**Anp32e, Acidic leucine-rich nuclear phosphoprotein 32 family member E, Rattus norvegicus**

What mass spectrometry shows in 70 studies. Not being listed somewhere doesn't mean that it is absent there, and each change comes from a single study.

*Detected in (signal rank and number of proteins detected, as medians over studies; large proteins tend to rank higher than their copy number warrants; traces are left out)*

- retina  #70 of 520 (2 studies, 56 to 83)
- PC12 cells  #260 of 3600 (3 studies, 250 to 360)
- thymus  #310 of 3800 (1 study)
- heart primordium  #480 of 7200 (1 study)
- primitive heart tube  #560 of 7100 (1 study)
- cultured neuronal cells  #550 of 6300 (1 study)
- spleen  #390 of 2600 (1 study)
- C6 cells  #240 of 770 (1 study)
- INS-1 cells  #680 of 5000 (1 study)
- cardiomyocytes  #600 of 3500 (4 studies, 540 to 1600)
- astrocytes  #620 of 3700 (1 study)
- INS-1E cells  #830 of 6300 (2 studies, 470 to 1200)
- muscle  #470 of 1400 (1 study)
- cortical neurons  #880 of 3300 (2 studies, 810 to 940)
- NR8383 cells  #1400 of 6000 (1 study)
- cardiac fibroblasts  #1000 of 2800 (1 study)
- lung  #1400 of 5100 (3 studies, 1100 to 1500)
- bronchoalveolar lavage fluid  #710 of 1100 (1 study)
- left atrium  #1700 of 5600 (1 study)
- atrial cardiomyocytes  #1600 of 4400 (1 study)
- right atrium  #1800 of 5700 (1 study)
- testis  #1300 of 3000 (4 studies, 1300 to 1900)
- heart ventricle  #1100 of 2100 (1 study)
- cerebellum molecular layer  #1800 of 5100 (1 study)
- colon  #1100 of 1800 (1 study)
- kidney  #1800 of 5100 (5 studies, 1500 to 4000)
- RCS cells  #1500 of 3400 (1 study)
- heart  #1500 of 3200 (8 studies, middle half 1200 to 1700)
- ovary  #1300 of 2400 (1 study)
- right ventricle  #2000 of 5300 (1 study)
- submandibular gland  #1900 of 4700 (1 study)
- INS-1 832/13 cells  #1700 of 3200 (1 study)
- skeletal muscle  #1800 of 3400 (1 study)
- left ventricle  #2200 of 5400 (1 study)
- brain  #1800 of 3300 (6 studies, 1500 to 2400)
- heart left ventricle  #1900 of 3400 (3 studies, 1800 to 2100)
- frontal cortex  #2600 of 5800 (2 studies, 2300 to 2900)
- bone marrow mesenchymal stromal cells  #3000 of 7300 (1 study)
- cerebellar white matter  #2700 of 4900 (1 study)
- Sertoli cells  #2600 of 4400 (1 study)
- cerebral cortex  #2500 of 3900 (1 study)
- neurointermediate lobe of pituitary  #3600 of 7400 (2 studies, 3200 to 3900)
- spinal cord  #3100 of 5500 (4 studies, 2100 to 4900)
- hippocampus  #3200 of 5600 (5 studies, 2000 to 3900)
- liver  #2800 of 4100 (3 studies, 1600 to 4700)

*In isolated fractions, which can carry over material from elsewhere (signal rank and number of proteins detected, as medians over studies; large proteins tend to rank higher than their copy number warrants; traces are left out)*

- INS-1E cells, cytoplasm  #230 of 6800 (1 study)
- PC12 cells, culture medium  #400 of 1900 (1 study)
- INS-1E cells, membranes  #2300 of 9300 (1 study)
- INS-1E cells, nucleus  #2600 of 9300 (1 study)

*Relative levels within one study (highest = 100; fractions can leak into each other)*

- spleen 100, lung 23, testis 19, kidney 14, down to liver 7
- fractions of INS-1E cells: cytoplasm 100, whole 35, membranes 6, nucleus 5

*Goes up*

- 3 days of differentiation vs undifferentiated myoblasts [membrane-enriched fraction of rat L6 myoblast cell line differentiated into myotubes]: 1.5× (n=3)
- 7-day myotubes vs undifferentiated myoblasts [membrane-enriched fraction of rat L6 myoblast cell line differentiated into myotubes]: 1.7× (n=3)
- pregnancy (day 18 of gestation) vs non-pregnant [liver of adult female Wistar rats]: 3.6× (n=7)

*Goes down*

- Tbx18 transduction vs GFP transduction [neonatal rat ventricular myocytes in culture]: 1.4× (n=5)

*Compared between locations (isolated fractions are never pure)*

- C6 glioma cells vs astrocytes [Rattus norvegicus]: 2.2× higher (n=11)
- cardiac fibroblasts vs cardiomyocytes [Rattus norvegicus]: 2.2× lower (n=3)
- defect callus with scaffold vs contralateral bone, non-diabetic rats, 21 days [femoral bone tissue of rats]: 1.4× lower (n=4)
- defect callus with scaffold vs contralateral bone, diabetic rats, 21 days [femoral bone tissue of rats]: 1.9× lower (n=4)
- cytoplasm vs total lysate [Rattus norvegicus INS-1E cells]: 2× higher (n=3)
- membrane fraction vs total lysate [Rattus norvegicus INS-1E cells]: 7.6× lower (n=3)
- nucleus vs total lysate [Rattus norvegicus INS-1E cells]: 7.6× lower (n=3)
- lung vs kidney [Rattus norvegicus]: 1.5× higher (n=4)
- skeletal muscle vs liver, both fresh frozen [Rattus norvegicus]: 11× higher (n=4)
- testis vs liver, both fresh frozen [Rattus norvegicus]: 3.1× higher (n=4)